# CHLRE_14g627950v5 (3-oxo-5-alpha-steroid 4-dehydrogenase family protein___(1 of 1) 1.3.1.22 - 3-oxo-5-alpha-steroid 4-dehydrogenase (NADP(+)) / Cholestenone 5-alpha-reductase), Chlamydomonas reinhardtii

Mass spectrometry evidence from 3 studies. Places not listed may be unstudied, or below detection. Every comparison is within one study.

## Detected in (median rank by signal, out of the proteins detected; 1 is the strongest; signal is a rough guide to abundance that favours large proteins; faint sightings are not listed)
  cultured cells; #4600 of 7200 (2 studies, 1900 to 7400)

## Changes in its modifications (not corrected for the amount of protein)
  S226 phosphorylation (CHLRE_14g627950v5): Chlamydomonas reinhardtii cells grown photoautotrophically in TP medium (strains CC-124, CC-125 and CC-4375 IFT46::YFP); high light for 24 h vs normal light: 4× higher (n=12)
  S248 phosphorylation (CHLRE_14g627950v5): Chlamydomonas reinhardtii cells grown photoautotrophically in TP medium (strains CC-124, CC-125 and CC-4375 IFT46::YFP); high light for 24 h vs normal light: 2.9× higher (n=12)